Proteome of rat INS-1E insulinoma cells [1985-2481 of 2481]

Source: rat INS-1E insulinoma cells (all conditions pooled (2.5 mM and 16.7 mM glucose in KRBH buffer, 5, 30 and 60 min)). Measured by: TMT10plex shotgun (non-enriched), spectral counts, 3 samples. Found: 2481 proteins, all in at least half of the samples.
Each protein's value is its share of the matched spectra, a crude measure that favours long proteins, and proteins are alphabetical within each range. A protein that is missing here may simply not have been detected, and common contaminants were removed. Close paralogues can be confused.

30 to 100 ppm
4930402F06Rikl [E9PTA3]; A6IS32 (NADH dehydrogenase [ubiquinone] iron-sulfur protein 5); Aaas [A0ABK0LBY3]; Abhd16a [Q6MG55]; Acot2 [O55171]; Acsl5 [O88813]; Acss2 [A0A8I6GJ11]; Acyp1 [A0A0G2K899]; Ago2 [Q9QZ81]; Ahctf1 [A0A0G2K160]; Ahcyl2 [A0A8I6ABA9]; Akap13 [F1M3G7]; Akap7 [Q6JP77]; Alad [P06214]; Anapc1 [A6HQ36]; Ankrd17 [A0A8I6AAR9]; Anln [A0A8I6AE50].
Apmap [Q7TP48]; Appl2 [B4F779]; Aqr [A6HP79]; Arfgef3 [A0A8I5ZMK5]; Arfip2 [Q6AY65]; Armc10 [B1WBW4]; Armc6 [A0A9K3Y7P0]; Armcx3 [Q5XID7]; Arpin [A0A8I5ZPJ3]; Arpp19 [Q712U5]; Ascc3 [F1LPQ2]; Asnsd1 [A6INT9]; Atad2 [A0A8I5ZNS1]; Atp5f1e [P29418]; Avl9 [A0ABK0LC07]; B3F210 (Nuclear receptor); Babam1 [Q5XIJ6].
Baiap2 [Q6GMN2]; Baiap3 [A0ABK0LCH6]; Bckdk [Q00972]; Bcl2l1 [P53563]; Bcl2l13 [A0A8I6ABQ2]; Borcs5 [F7EXS9]; Brd4 [D3ZGX8]; Bri3bp [Q5U3Z5]; Btaf1 [F1LW16]; Bysl [Q80WL2]; C2cd4c [A0ABK0LDH7]; Cacnb3 [P54287]; Cadm1 [Q6AYP5]; Camsap1 [D3Z8E6]; Capza2 [Q3T1K5]; Carm1 [Q4AE70]; Cars1 [A6HYC6].
Cask [Q62915]; Castor2 [A6J0K8]; Ccdc12 [A0ABK0LVA5]; Ccdc43 [Q5BK07]; Ccdc86 [Q5XIB5]; Ccdc90b [Q4V897]; Ccnk [A1L1L5]; Cdc23 [A0A8I6AB31]; Cdk18 [O35832]; Cdk2 [Q63699]; Cds2 [Q91XU8]; Cebpz [D3ZNU1]; Cfap418 [Q6AY71]; Cggbp1 [D4ADB4]; Chgb [O35314]; Cirbp [P60825]; Clic4 [Q9Z0W7].
Clmn [A0A8I5ZQ75]; Clns1a [Q04753]; Clptm1 [A0ABK0M049]; Cnot4 [A0ABZ3NNF0]; Cnot9 [Q5PQL2]; Cnp [P13233]; Cnpy4 [B1WC84]; Coa7 [A6JYU7]; Colgalt1 [A6K9X0]; Cops5 [F7EUU4]; Coro2b [F1LMV9]; Coro7 [O35828]; Creb1 [P15337]; Csnk1d [Q06486]; Cstf3 [F1M4W7]; Ctdp1 [A0A0G2K0J7]; Ctsf [Q499S6].
Cul4a [A6IWJ5]; Custos [Q5I034]; Cux1 [P53565]; Cwc27 [Q5XIB2]; Cxadr [Q9R066]; Dbt [F7EMY8]; Dcaf7 [A6HJZ8]; Dclk1 [O08875]; Dctn4 [Q9QUR2]; Dcun1d1 [A0A8I5ZYZ4]; Ddx47 [G3V727]; Decr1 [Q64591]; Dhrs4 [Q8VID1]; Dhx58 [D3ZD46]; Dlgap4 [P97839]; Dnaaf5 [A0ABK0LDA6]; Dnajb12 [Q5FVC4].
Dnajc1 [F1LVX1]; Dnajc10 [Q498R3]; Dock6 [A0A8I6ANH8]; Dohh [Q5PPJ4]; Dr1 [Q5XI68]; Dynll1 [P63170]; Ece1 [P42893]; Eef2k [P70531]; Eif2b1 [Q64270]; Elp3 [D4ACM1]; Emc2 [B0BNG0]; Emc4 [A6HP48]; Emc8 [Q5FVL2]; Enoph1 [Q5PPH0]; Epb41l1 [Q9WTP0]; Eps15 [A0A8I5YC99]; Erc1 [Q811U3].
Esd [B0BNE5]; Exoc1 [A0A8I5ZLJ5]; Exoc2 [O54921]; Exoc5 [P97878]; F11r [Q9JHY1]; Fads1 [Q920R3]; Fahd1 [Q6AYQ8]; Fam234a [Q5M7W6]; Fam3c [Q810F4]; Fam83h [A0A0G2K8J4]; Fam98a [Q5FWT1]; Fbl [P22509]; Flii [Q5RKI5]; Flot1 [Q9Z1E1]; Fmr1 [Q80WE1]; Foxk1 [D3ZU55]; Fryl [D3ZQY4].
Fto [Q2A121]; Fuca1 [P17164]; Fxn [D3ZYW7]; G22p1 [Q8VIB1]; G3bp2 [A0ABK0L449]; Gak [P97874]; Galnt2 [D3ZFD2]; Get4 [A0A8I6A965]; Gfus [G3V762]; Ggt7 [Q99MZ4]; Gigyf2 [A0A096MKC0]; Gna13 [Q6Q7Y5]; Gng12 [A0A8I6GAY3]; Golga4 [Q5U4E6]; Golga5 [Q3ZU82]; Golph3 [Q9ERE4]; Gpatch11 [F1LV52].
Gphn [Q03555]; Gpkow [G3V8Z3]; Gpr107 [D3ZWZ9]; Gprc5c [Q3KRC4]; Gpx4 [P36970]; Grhpr [A0A8J8XIM5]; Grwd1 [Q5XI13]; Gsk3a [P18265]; Gtf2a1 [O08949]; Gtf2b [P62916]; Hectd4 [A0A8I5ZZM0]; Herc2 [A0A0G2JUC9]; Hmgcl [P97519]; Hmgcs1 [P17425]; Hpcal1 [P62749]; Htatip2 [B0BNF8]; Htatsf1 [A6KSQ2].
Hyi [F1LZJ4]; Ica1 [Q63054]; Idi1 [O35760]; Igbp1 [O08836]; Ikbkg [Q6TMG5]; Ilvbl [A6K931]; Ing4 [A0A8J8YN55]; Inpp1 [A0ABK0LV86]; Inppl1 [Q9WVR3]; Ints3 [D3ZUT9]; Iqsec2 [A0A8I6GKX8]; Irf2bpl [Q5EIC4]; Ist1 [Q568Z6]; Kat7 [Q810T5]; Kdm1a [A0ABK0LI04]; Kif21a [D3ZCG2]; Kif3b [A0ABK0LAF7].
Kifap3 [A0A0G2K0P1]; Kifc1 [Q5XI63]; Knop1 [A0A8I6AUQ0]; Lcp1 [A0A8I6G984]; Ldb1 [B2RYF3]; Leo1 [Q641X2]; Llgl2 [A0A8I5Y153]; Lnpk [A6HMC2]; LOC120096209 [F1M4G6]; Lpcat1 [Q1HAQ0]; Lpcat4 [A6HP43]; Lrrc57 [Q5FVI3]; Lypla1 [P70470]; Mafa [D3ZNT6]; Map2k3 [F7EXM7]; Map2k4 [A0ABK0L269]; Mapkapk2 [Q80ZF4].
Mapre2 [Q3B8Q0]; Marcksl1 [Q9EPH2]; Mavs [Q66HG9]; Mbnl1 [A0A8I6B1J2]; Mccc1 [Q5I0C3]; Mcts1 [Q4G009]; Mdn1 [A0A0G2K9L9]; Med15 [A6JSK4]; Med17 [D4ABU0]; Med22 [A0JPN6]; Mmut [D3ZKG1]; Mnx1 [M0R6D8]; Morf4l2 [Q6QI89]; Mpp7 [Q5U2Y3]; Mre11 [Q9JIM0]; Mrpl1 [D3ZFE9]; Mrpl37 [Q6AXT0].
Mrpl9 [Q641X9]; Mrps34 [D4ABM5]; Mtmr9 [A6K6G4]; Myh11 [Q63862]; Myo5a [Q9QYF3]; Ncapg [D3ZD72]; Ncbp2 [B1WC40]; Ndufb4 [A0A8I5ZPY8]; Ndufb7 [D3ZLT1]; Ndufs4 [Q5XIF3]; Nelfa [Q5U2N1]; Nelfb [D4ACV0]; Nelfe [A0A8J8XR86]; Nfatc2ip [Q6AYG7]; Nfu1 [D3ZA85]; Nhlrc2 [A0ABK0M4I3]; Noc3l [A0A8I6AC09].
Nop56 [F7FCF9]; Nop58 [Q9QZ86]; Npm3 [D3ZYK9]; Nsd1 [A0A8I6AMN8]; Nup133 [D3Z8B2]; Nup85 [Q4QQS8]; Nusap1 [D4AAK2]; Ociad1 [Q5XIG4]; Or5o1 [F1M899]; Ostf1 [Q6P686]; Oxnad1 [A6KFX2]; Oxsr1 [A0A8I5ZNK2]; P33monox [Q5U2R6]; Paip2 [Q6AXZ0]; Pak1 [P35465]; Pak4 [F7FL63]; Papss1 [A0A0G2K0L0].
Parn [A0A8J8Y7Y5]; Pcdh1 [A0A8I5XVV3]; Pcyt1a [P19836]; Pdcd10 [Q6NX65]; Pdcd6 [G3V7W1]; Pde3b [Q63085]; Pelp1 [Q56B11]; Pes1 [Q3B8N8]; Pex19 [Q9QYU1]; Pgm2 [F7FLB2]; Pgm2l1 [A6I6M0]; Pgm3 [A6I1U8]; Phc3 [A0A0G2K2B0]; Phf5a [P83871]; Phka1 [Q64649]; Pi4k2a [Q99M64]; Pin4 [A0ABK0LY56].
Plcb4 [Q9QW07]; Plin2 [A0A8I6AJ35]; Pmpcb [Q03346]; Pogz [A0ABK0LDR4]; Pold3 [A0A8I6G366]; Polr2b [A6JCV0]; Polr2c [A0A8I6G683]; Polr2d [D4A259]; Ppfia1 [A0A0G2K3L9]; Ppp1cb [P62142]; Ppp1r7 [Q5HZV9]; Ppp3r1 [P63100]; Ppp4r2 [D4A8H5]; Prcc [A0A9K3Y8G4]; Prim2 [O89044]; Prkaa1 [P54645]; Prkab1 [P80386].
Prkar2b [P12369]; Prkca [P05696]; Prmt5 [A6KGU5]; Prnp [P13852]; Prp4k [Q5RKH1]; Prpf3 [A0A8I6GK69]; Prpf38b [Q6AXY7]; Prps2 [P09330]; Psmb10 [Q4KM35]; Pspc1 [Q4KLH4]; Ptk2 [O35346]; Ptprn [Q63259]; Pum3 [Q562C7]; Pus7 [A0A8I5ZQ13]; Pycard [G3V8L1]; Q4G008 (Uncharacterized protein KIAA0930 homolog); Qsox2 [D3ZP13].
Rab3ip [Q62739]; Rab4b [P51146]; Rabep2 [Q62835]; Racgap1 [B2GV02]; Rad18 [A0JPN0]; Ralgapa2 [P86411]; Rap1gap [A0A8I5ZN32]; Rbbp5 [A6IC52]; Rbm3 [Q925G0]; Rbm47 [Q66H68]; Rcc1 [A0A8I6AEW5]; Rce1 [B0BMW8]; rCG_29929 [A6IMT8]; rCG_41283 [A6KND7]; rCG_42310 [A6KG07]; rCG_46680 [A6IY09]; Rem2 [Q9WTY2].
Retsat [Q8VHE9]; Rfc5 [B5DF29]; Rfk [F7FDV5]; Rhob [P62747]; Rnf114 [Q6J2U6]; Rnf40 [Q8CJB9]; Rock1 [Q63644]; Rph3al [O54880]; Rpl37a [P61515]; Rundc3a [A6HJI8]; Rwdd4 [Q569B7]; Rybp [F1M771]; Sap30bp [F7FPJ9]; Sbf1 [M0RAP5]; Sbno1 [Q5BJL5]; Scaf1 [Q63624]; Sin3a [D3ZBP2].
Skic8 [Q4V7A0]; Slc30a8 [P0CE46]; Smpd2 [Q9ET64]; Smu1 [Q99M63]; Snrpb [P17136]; Snrpd1 [A6KNE7]; Snx4 [A0A8I6AAD8]; Spc25 [Q5M856]; Sqle [P52020]; Sqstm1 [O08623]; Src [Q9WUD9]; Srp14 [A0A8I5Y6U5]; Srp9 [A6JGK9]; Srsf9 [Q5PPI1]; Ssbp1 [P28042]; Ssbp3 [Q9R050]; Stc1 [P97574].
Stn1 [Q6AYD2]; Strip1 [G3V8E2]; Strn [P70483]; Strn4 [A0A8I6AK86]; Surf4 [A0A8L2UMZ7]; Surf6 [Q5BJZ4]; Svil [A0A8I6GFU3]; Taf15 [B2RYG5]; Tbc1d23 [D4AAH9]; Tfip11 [Q5U2Y6]; Tgm2 [Q9WVJ6]; Thoc6 [Q6AY87]; Tial1 [A0A9K3Y710]; Timm10 [P62074]; Timm8a [Q9WVA1]; Tiprl [A2VCX1]; Tmx1 [A0A8I6A1Z5].
Tomm22 [Q75Q41]; Tor1aip1 [Q5PQX1]; Tpm1 [P04692]; Trappc10 [F1MAQ4]; Trappc5 [B0BNE3]; Tsc22d4 [Q3B8N7]; Tspan6 [A0A8I6A7Q5]; Tssc4 [Q5XIB1]; Tubb3 [Q4QRB4]; Tut7 [A0A8I6GE00]; Txndc9 [Q8K581]; Uba3 [Q99MI7]; Ube2r2 [B2RZ96]; Ube3a [A0ABK0L068]; Ube4b [A0A8I6GAW9]; Ubfd1 [A6I8V8]; Ubl4a [B2GV38].
Ubqln4 [D4A3P1]; Ufsp2 [Q5XIB4]; Uqcc2 [B5DFN3]; Urod [P32362]; Usp10 [Q3KR59]; Vamp8 [Q9WUF4]; Vezf1 [A0A8I5ZLS0]; Virma [D3ZKC9]; Vps13a [A0A8I5ZVN0]; Vps28 [B5DEN9]; Vps33b [Q63616]; Vps45 [O08700]; Vps4a [Q793F9]; Vps50 [F1LSG8]; Vwa5a [Q75WE7]; Wasf2 [Q5FWU0]; Wdr44 [Q9R037].
Wdr47 [G3V9M3]; Wdr5 [Q498M4]; Wdr82 [M0R565]; Wfs1 [E9PT53]; Wipf2 [D3ZUD3]; Wipi2 [Q6AY57]; Yy1 [Q8CHJ4]; Zcchc8 [D3ZUL8]; Zfc3h1 [A0A8I6A504]; Zfp326 [A0ABK0LL74]; Zfp91 [F1MAJ8]; Zkscan1 [Q4KLI1]; Znf830 [Q3MHS2]; Zswim8 [A0A8I6B124]; Zw10 [Q4V8C2].

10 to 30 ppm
Adpgk [G3V784]; Ankhd1 [A0ABK0LAD1]; Arhgef16 [B2GUW2]; Armh3 [A6JHK3]; Atp6ap2 [Q6AXS4]; Bccip [D3ZB65]; Bet1 [Q62896]; Cc2d1b [Q5FVK6]; Cgn [A0ABK0LBY8]; Ciao1 [Q5M7T1]; Cwf19l1 [A6JHE9]; Dimt1 [B0BN90]; Eef1e1 [A0A8I6A4G8]; Eml3 [D4A4R1]; Enah [A0A8I6GMP8]; Fat1 [A0A8I6AQL3]; Fech [A0A8I6GEM4].
Gigyf1 [A0ABK0LD97]; Gnai1 [P10824]; Gnpda2 [F7FL82]; Gopc [A0A8I5ZTW6]; Grb7 [Q9QZC5]; Gtf3c3 [D4A7Q9]; Gtpbp4 [Q99P77]; Hectd3 [F1LVZ9]; Inpp5f [A0A8I5ZLP4]; Iqcb1 [A0A8I5ZLP5]; Irs2 [F1MAL5]; Itsn2 [A0A8I6A8K6]; Kcnc1 [P25122]; Klc4 [Q5PQM2]; Lamb1 [A0A8I5ZQ25]; Las1l [A0A096MJM8]; Mical3 [A0A8I6A4K7].
Mrc2 [Q4TU93]; Mrpl45 [A0A8I5ZTB9]; Mtmr2 [A6JN73]; Myt1 [A0ABK0LH20]; Ndc1 [Q6AXN4]; Nelfcd [A0A8I6B5Y3]; Ngfr [P07174]; Nlrp4b [D4A1P8]; Nptn [P97546]; Nsun4 [D4A099]; Nup160 [D3ZBL6]; Odad4 [A6HJ41]; Osbpl11 [A6IRL8]; P4ha1 [P54001]; Pdk3 [A6IPZ9]; Pmpca [P20069]; Ppp1r10 [O55000].
Prkci [F1M7Y5]; Ptges2 [D4AE56]; Q63330 (Microtubule associated protein 1A); Rab3gap2 [Q5U1Z0]; Rad21 [A0A8I6ANZ0]; Rela [Q7TQN4]; Rif1 [A0A8I6AHX2]; Rp2 [A6JZU2]; Rpf2 [A0A8I5ZMX0]; Shc1 [Q5M824]; Siae [P82450]; Slc27a4 [A6JTS4]; Slc4a7 [Q9R1N3]; Tmem245 [D3ZXD8]; Tns3 [A0A8I6A502]; Tom1l1 [F1LM81]; Tppp [D3ZQL7].
Trim9 [Q91ZY8]; Ubr1 [D5MTG9]; Wif1 [Q6IN38]; Wrnip1 [Q8CG07]; Zc3h11a [A0ABK0LL44]; Zng1a [A6I0R1].